# SSR4 – Translocon-associated protein subunit delta, Homo sapiens [P51571] (entries 1 to 274 of 1098)

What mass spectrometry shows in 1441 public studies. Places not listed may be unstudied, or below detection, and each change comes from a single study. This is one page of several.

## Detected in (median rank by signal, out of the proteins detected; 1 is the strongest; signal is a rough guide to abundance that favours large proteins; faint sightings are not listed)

OV231 cells  rank 27 of 7200 (1 study)
IMR-90 cells  rank 43 of 7500 (1 study)
PEO1 cells  rank 40 of 6300 (1 study)
intestine  rank 55 of 2600 (1 study)
bile duct  rank 96 of 4600 (1 study)
hTERT-BJ-5ta fibroblasts  rank 110 of 2300 (1 study)
OV81.2 cells  rank 200 of 7200 (1 study)
Huh-7 Lunet cells  rank 140 of 2700 (1 study)
HEK293T cells (Homo sapiens with Severe acute respiratory syndrome coronavirus 2)  rank 210 of 5200 (1 study)
CD8+ CAR-T cells  rank 250 of 6400 (1 study)
hESC-derived organoids  rank 290 of 7200 (1 study)
skin organoid epidermis  rank 290 of 7100 (1 study)
MDA-MB-415 cells  rank 220 of 4000 (1 study)
articular chondrocytes  rank 300 of 7200 (1 study)
iPSC-derived endothelial cells  rank 300 of 6700 (1 study)
cultured adipocytes  rank 280 of 6000 (1 study)
HCC1937 cells  rank 240 of 4100 (1 study)
microglia  rank 330 of 7200 (1 study)
HMy2.C1R cells  rank 340 of 7700 (1 study)
exocrine pancreas parenchyma  rank 200 of 2500 (1 study)
cholangiocytes  rank 350 of 7500 (1 study)
CD8+ T cell clones  rank 220 of 2800 (1 study)
cultured cancer cells  rank 380 of 8300 (1 study)
intestinal organoid monolayers (Homo sapiens with microbial community)  rank 330 of 6300 (1 study)
TIG-3 cells  rank 340 of 6700 (1 study)
bone marrow plasma cells  rank 260 of 3900 (1 study)
cardiac endothelial cells  rank 400 of 8400 (1 study)
blood outgrowth endothelial cells  rank 400 of 8300 (1 study)
liver endothelial cells  rank 400 of 8400 (1 study)
Huh7 cells (Homo sapiens with Dengue virus)  rank 190 of 1800 (1 study)
SK-N-BE(2)-C cells  rank 310 of 4700 (1 study)
HSMM-C3 cells  rank 290 of 4100 (1 study)
exocrine pancreas  rank 350 of 5800 (2 studies, 120 to 580)
brain endothelial cells  rank 420 of 8500 (1 study)
liver sinusoidal endothelial cells  rank 380 of 6800 (1 study)
lung endothelial cells  rank 440 of 8500 (1 study)
hepatic stellate cells  rank 390 of 6400 (1 study)
pancreas  rank 300 of 3600 (6 studies, 250 to 1500)
patient-derived tumoroids  rank 410 of 6600 (1 study)
Huh7 cells  rank 420 of 7000 (12 studies, middle half 290 to 670)
kidney endothelial cells  rank 460 of 8500 (1 study)
glioma stem cells  rank 430 of 7000 (3 studies, 410 to 760)
liver metastasis  rank 430 of 7000 (1 study)
AMO-1 cells  rank 370 of 5300 (1 study)
SCC-25 cells  rank 300 of 3300 (1 study)
placenta barrier model  rank 430 of 7000 (1 study)
leukemic stem/progenitor cells  rank 470 of 7800 (1 study)
mobilized peripheral blood CD34+ cells  rank 490 of 8300 (1 study)
Huh7 cells (Homo sapiens with Poliovirus)  rank 230 of 1800 (1 study)
mature scar  rank 200 of 1400 (1 study)
induced hepatocytes  rank 420 of 5900 (1 study)
HMC3 cells  rank 490 of 8100 (2 studies, 220 to 760)
lung fibroblasts on scaffold  rank 110 of 390 (1 study)
aortic smooth muscle cells  rank 400 of 5300 (1 study)
HGEK-16 gingival keratinocytes (Homo sapiens with Aggregatibacter actinomycetemcomitans)  rank 320 of 3300 (1 study)
epithelial cells  rank 300 of 2900 (1 study)
RPMI-8226 cells  rank 390 of 4900 (3 studies, 77 to 890)
primary hepatocytes  rank 400 of 4900 (3 studies, 330 to 460)
bone marrow stromal stem cells  rank 350 of 3700 (1 study)
CD4+ CAR-T cells  rank 420 of 5100 (1 study)
endometrial stromal cells  rank 210 of 1300 (1 study)
temporal artery  rank 380 of 4200 (1 study)
bone marrow  rank 370 of 3800 (2 studies, 240 to 490)
HSC-6 cells  rank 340 of 3200 (1 study)
lung microvascular endothelial cells  rank 410 of 4600 (1 study)
CuFi-5 cells  rank 370 of 3700 (1 study)
JHOC-5 cells  rank 500 of 6900 (2 studies, 210 to 800)
rectal cancer  rank 390 of 4000 (1 study)
cardiac microtissue  rank 350 of 3300 (1 study)
SW1463 cells  rank 580 of 8600 (1 study)
teratoma  rank 370 of 3400 (1 study)
Huh7 xenograft tumor (Homo sapiens with Mus musculus)  rank 420 of 4400 (1 study)
BT40 cells  rank 430 of 4600 (1 study)
DU145 cells  rank 500 of 6200 (2 studies, 440 to 560)
umbilical vein endothelial cells  rank 470 of 5400 (5 studies, 390 to 820)
myotubes  rank 320 of 2500 (3 studies, 320 to 790)
iPSC-derived skeletal muscle cells  rank 220 of 1200 (1 study)
iPSC-derived astrocytes  rank 540 of 6800 (4 studies, 370 to 2000)
Huh7 cells (Homo sapiens with Zika virus)  rank 280 of 1800 (1 study)
trophectoderm stem cells  rank 360 of 3000 (1 study)
MNT-1 cells  rank 500 of 5800 (2 studies, 370 to 630)
NUGC-4 cells  rank 320 of 2300 (1 study)
pelvis  rank 490 of 5400 (1 study)
fibroblasts  rank 500 of 5700 (6 studies, 170 to 4000)
dermal fibroblasts  rank 480 of 5300 (10 studies, middle half 370 to 650)
lung adenocarcinoma cells  rank 500 of 5600 (3 studies, 260 to 1000)
AC16 cells  rank 540 of 6500 (2 studies, 320 to 750)
cardiac fibroblasts  rank 380 of 3200 (2 studies, 320 to 440)
adipose-derived stem cells  rank 380 of 3100 (1 study)
stratum corneum  rank 410 of 3500 (1 study)
MKN45 cells  rank 340 of 2400 (1 study)
iPSC-derived cardiac cells  rank 570 of 6800 (1 study)
HFF-1 cells (Homo sapiens with Human betaherpesvirus 5)  rank 490 of 5100 (1 study)
tumor-associated macrophages  rank 480 of 4700 (2 studies, 470 to 480)
gingival fibroblasts (Homo sapiens with Human alphaherpesvirus 1)  rank 510 of 5200 (1 study)
HepG2 cells  rank 540 of 5800 (21 studies, middle half 330 to 680)
granulosa cells  rank 450 of 4000 (4 studies, 160 to 830)
ME-1 cells  rank 540 of 5800 (1 study)
BLM cells  rank 620 of 7700 (1 study)
amniotic fluid cells  rank 370 of 2700 (1 study)
gingival epithelial cells  rank 240 of 1100 (1 study)
jejunal enteroids  rank 580 of 6700 (1 study)
skin fibroblasts  rank 460 of 4100 (8 studies, middle half 310 to 680)
Calu-3 cells  rank 620 of 7400 (2 studies, 340 to 910)
cytotrophoblast progenitor cells  rank 390 of 2900 (1 study)
HGEK-16 gingival keratinocytes (Homo sapiens with Aggregatibacter aphrophilus with Aggregatibacter actinomycetemcomitans)  rank 420 of 3300 (1 study)
macrophages  rank 450 of 3600 (2 studies, 370 to 520)
KM12C cells  rank 610 of 6800 (1 study)
HGEK-16 gingival keratinocytes (Homo sapiens with Aggregatibacter aphrophilus)  rank 430 of 3300 (1 study)
HFF-1 cells  rank 510 of 4700 (4 studies, 310 to 790)
SUM159PT cells  rank 560 of 5600 (6 studies, 290 to 3100)
MEG-01 cells  rank 640 of 7300 (2 studies, 550 to 730)
SNU-387 cells  rank 600 of 6300 (2 studies, 470 to 720)
PSN1 cells  rank 710 of 8900 (1 study)
prostate cancer cells  rank 510 of 4500 (4 studies, 330 to 940)
astrocytes (Homo sapiens with Human immunodeficiency virus 1 with Severe acute respiratory syndrome coronavirus 2)  rank 560 of 5600 (1 study)
hepatic progenitor cells  rank 440 of 3400 (1 study)
prostate tumor orthograft (Homo sapiens with Mus musculus)  rank 410 of 3000 (1 study)
astrocytes (Homo sapiens with Severe acute respiratory syndrome coronavirus 2)  rank 570 of 5600 (1 study)
Flp-In T-REx 293 cells  rank 700 of 8300 (1 study)
NCI-H660 cells  rank 750 of 9500 (1 study)
skin tumor  rank 620 of 6500 (1 study)
OMM2.3 cells  rank 440 of 3300 (1 study)
H441 cells  rank 670 of 7600 (3 studies, 660 to 980)
iPSC-derived cardiomyocyte differentiation culture  rank 510 of 4400 (1 study)
iPSC-derived midbrain progenitor cells  rank 640 of 6700 (1 study)
hepatocyte-like cells  rank 450 of 3300 (1 study)
HepAD38 cells  rank 520 of 4400 (1 study)
RD cells  rank 690 of 7700 (2 studies, 660 to 720)
OMM2.5 cells  rank 450 of 3400 (1 study)
low-density neutrophils  rank 450 of 3200 (1 study)
HL-60 cells  rank 540 of 4600 (6 studies, 210 to 2800)
colon cancer cells  rank 620 of 6100 (1 study)
Mono-Mac-6 cells  rank 620 of 6000 (1 study)
trophectoderm-like cells  rank 750 of 8600 (1 study)
glioblastoma cells  rank 570 of 5000 (6 studies, 260 to 3000)
SaOS-2 cells  rank 590 of 5400 (2 studies, 520 to 660)
1411H cells  rank 370 of 2100 (1 study)
OVCAR-3 cells  rank 700 of 7300 (3 studies, 56 to 1500)
3D bone model  rank 480 of 3300 (1 study)
QBI-293 cells  rank 690 of 7000 (1 study)
adrenal gland  rank 660 of 6300 (3 studies, 500 to 790)
RH36 cells  rank 540 of 4300 (1 study)
NCI-H1975 cells  rank 620 of 5500 (2 studies, 550 to 680)
A431 cells  rank 650 of 6200 (4 studies, 470 to 1300)
U251 cells  rank 620 of 5400 (3 studies, 530 to 1100)
MOLM-13 cells  rank 580 of 4800 (4 studies, 220 to 750)
lung alveoli  rank 340 of 1700 (1 study)
coronary artery smooth muscle cells  rank 500 of 3600 (2 studies, 470 to 540)
vertebra bone marrow  rank 620 of 5400 (1 study)
HFE145 cells  rank 410 of 2400 (1 study)
T-REx-293 cells  rank 710 of 7100 (2 studies, 500 to 910)
A375R cells  rank 630 of 5600 (1 study)
OVSAHO cells  rank 590 of 5000 (1 study)
monocyte-derived macrophages  rank 530 of 3900 (10 studies, middle half 330 to 790)
Huh1 cells  rank 650 of 5900 (2 studies, 310 to 990)
hCMEC/D3 cells  rank 630 of 5500 (2 studies, 280 to 980)
glioblastoma stem cells  rank 460 of 2900 (2 studies, 270 to 650)
olfactory neuroepithelial cells  rank 460 of 2900 (1 study)
duodenum  rank 310 of 1300 (2 studies, 290 to 340)
MM6 cells  rank 660 of 5900 (1 study)
HPNE cells  rank 600 of 4900 (1 study)
ChiPS4 cells  rank 530 of 3900 (1 study)
occipital artery  rank 560 of 4200 (1 study)
oral squamous cell carcinoma  rank 580 of 4600 (1 study)
melanoma tumor  rank 450 of 2700 (1 study)
H1299 cells  rank 740 of 7300 (3 studies, 550 to 790)
SD-1 cells  rank 650 of 5700 (1 study)
TT cells  rank 780 of 8100 (1 study)
pluripotent stem cells  rank 650 of 5600 (1 study)
SK-MEL-147 cells  rank 780 of 8000 (1 study)
endothelial colony forming cells  rank 800 of 8300 (1 study)
anterior lens capsule  rank 650 of 5500 (1 study)
H1944 cells  rank 460 of 2700 (1 study)
OVCAR-8 cells  rank 690 of 6000 (3 studies, 500 to 3000)
LP-1 cells  rank 810 of 8100 (1 study)
bronchoalveolar lavage fluid  rank 610 of 4600 (1 study)
iPSC-derived midbrain dopaminergic neurons  rank 740 of 6800 (2 studies, 380 to 1100)
MV4-11 cells  rank 720 of 6300 (6 studies, 500 to 760)
LUHMES cells  rank 620 of 4700 (2 studies, 510 to 730)
BJ fibroblasts  rank 450 of 2500 (1 study)
PLB-985 cells  rank 700 of 5900 (1 study)
A549-ACE2 cells (Homo sapiens with Severe acute respiratory syndrome-related coronavirus)  rank 690 of 5700 (1 study)
aortic endothelial cells  rank 720 of 6100 (2 studies, 370 to 1100)
dermal lymphatic endothelial cells  rank 620 of 4600 (1 study)
K562 cells  rank 710 of 5900 (23 studies, middle half 580 to 1400)
endometrium  rank 580 of 4000 (1 study)
PL-21 cells  rank 700 of 5700 (1 study)
Flp-In 293 cells  rank 810 of 7700 (1 study)
NCH82 cells  rank 480 of 2600 (1 study)
transplanted colon organoids  rank 640 of 4700 (1 study)
SK-HEP-1 cells  rank 560 of 3600 (1 study)
KM12SM cells  rank 770 of 6700 (1 study)
HGEK-16 gingival keratinocytes  rank 520 of 3100 (1 study)
AML blasts  rank 720 of 5800 (2 studies, 480 to 960)
SCaBER cells  rank 690 of 5400 (1 study)
astrocytes  rank 600 of 4000 (3 studies, 350 to 1100)
LN-18 cells  rank 450 of 2300 (1 study)
lung tumor  rank 660 of 4700 (5 studies, 410 to 1300)
HEK293 Flp-In cells  rank 880 of 8400 (1 study)
ES-2 cells  rank 670 of 4800 (1 study)
H1975 cells  rank 530 of 3000 (1 study)
colon goblet cells  rank 800 of 6800 (1 study)
HEL cells  rank 720 of 5500 (1 study)
pancreatic tumor epithelium  rank 550 of 3200 (1 study)
VL-17A cells  rank 770 of 6100 (1 study)
tonsil  rank 690 of 5000 (1 study)
pancreatic islets  rank 670 of 4700 (3 studies, 300 to 960)
EGI-1 cells  rank 750 of 5800 (1 study)
neural stem cells  rank 900 of 8400 (2 studies, 690 to 1100)
BE(2)-C cells  rank 730 of 5400 (2 studies, 450 to 1000)
A2780 cells  rank 850 of 7300 (3 studies, 590 to 960)
CD4+ T cells  rank 720 of 5200 (4 studies, 260 to 1200)
pericytes  rank 800 of 6500 (1 study)
HEK293A cells  rank 660 of 4400 (1 study)
intracellular in epithelial cells (Pseudomonas aeruginosa with Homo sapiens)  rank 650 of 4200 (1 study)
hepatocyte spheroids  rank 570 of 3200 (3 studies, 370 to 1900)
MIA PaCa-2 cells  rank 730 of 5200 (11 studies, middle half 570 to 1000)
C3A cells  rank 590 of 3400 (1 study)
RERF-LC-KJ cells  rank 580 of 3300 (1 study)
induced pluripotent stem cells  rank 860 of 7200 (19 studies, middle half 640 to 1200)
LX-2 cells  rank 860 of 7300 (2 studies, 640 to 1100)
lymph node  rank 460 of 2000 (1 study)
HAP1 cells  rank 850 of 7000 (12 studies, middle half 630 to 1400)
PC-3 and PC-3M cells  rank 520 of 2600 (1 study)
SKM-1 cells  rank 790 of 6000 (1 study)
PC-3 cells  rank 780 of 5800 (10 studies, middle half 640 to 940)
CHME3 cells  rank 630 of 3800 (1 study)
EA.hy926 cells  rank 910 of 7900 (2 studies, 780 to 1000)
KG-1 cells  rank 800 of 6000 (1 study)
Calu-3 cells (Homo sapiens with Severe acute respiratory syndrome coronavirus 2)  rank 890 of 7400 (4 studies, 360 to 2700)
WM239A cells  rank 880 of 7200 (1 study)
bone marrow mesenchymal stem cells  rank 660 of 4000 (3 studies, 120 to 2400)
jejunal enterocytes  rank 820 of 6200 (1 study)
hTERT RPE-1 cells  rank 880 of 7100 (3 studies, 800 to 3900)
HFF-1 cells (Homo sapiens with Monkeypox virus)  rank 570 of 3000 (1 study)
MUTZ-3 cells  rank 680 of 4200 (1 study)
ML-2 cells  rank 800 of 5800 (1 study)
intermediate monocytes  rank 670 of 4100 (1 study)
IMR-32 cells  rank 590 of 3200 (1 study)
A1847 cells  rank 700 of 4400 (1 study)
IGROV1 cells  rank 760 of 5200 (1 study)
HMEC-1 cells  rank 610 of 3300 (1 study)
pancreatic β-like cell spheroids  rank 520 of 2400 (1 study)
OPM-2 cells  rank 960 of 8100 (1 study)
bronchial epithelial cells (Homo sapiens with Severe acute respiratory syndrome-related coronavirus)  rank 780 of 5400 (1 study)
bronchial epithelial cells (Homo sapiens with Severe acute respiratory syndrome coronavirus 2)  rank 780 of 5400 (1 study)
NCI-H23 cells  rank 790 of 5400 (2 studies, 520 to 1100)
testicular peritubular cells  rank 540 of 2600 (2 studies, 520 to 560)
meningioma  rank 500 of 2100 (1 study)
neural progenitor cells  rank 870 of 6500 (4 studies, 800 to 2800)
H4 cells  rank 770 of 5100 (1 study)
stem cell-derived islets  rank 740 of 4700 (1 study)
jejunal mucosa  rank 860 of 6400 (1 study)
KURAMOCHI cells  rank 770 of 5100 (1 study)
mesenchymal stem cells  rank 750 of 4800 (4 studies, 87 to 2700)
dermis  rank 540 of 2500 (2 studies, 100 to 990)
thyroid gland  rank 700 of 4100 (2 studies, 650 to 740)
brain microvascular endothelial cells  rank 760 of 4900 (5 studies, 620 to 940)
LS180 cells  rank 1100 of 11000 (1 study)
Tig120 fibroblasts  rank 640 of 3500 (1 study)
THP-1 cells  rank 730 of 4400 (20 studies, middle half 520 to 1200)
HUVEC-CS cells  rank 850 of 5900 (1 study)
iPSC-derived macrophages  rank 740 of 4500 (4 studies, 510 to 1000)
ovarian tumor  rank 950 of 7300 (3 studies, 650 to 980)
KGN cells  rank 710 of 4100 (3 studies, 590 to 720)
A549-ACE2 cells  rank 840 of 5700 (3 studies, 680 to 2200)
olfactory mucosa  rank 640 of 3300 (1 study)
pancreatic ductal adenocarcinoma xenograft (Homo sapiens with Mus musculus)  rank 590 of 2800 (1 study)
AGS cells  rank 810 of 5300 (3 studies, 580 to 1300)
Huh7 cells (Homo sapiens with SARS coronavirus)  rank 900 of 6500 (1 study)
BeWo b30 cells  rank 710 of 4000 (1 study)
HT-29 cells  rank 950 of 7100 (6 studies, 210 to 2700)
iPSC-derived neurons  rank 920 of 6800 (6 studies, 540 to 2200)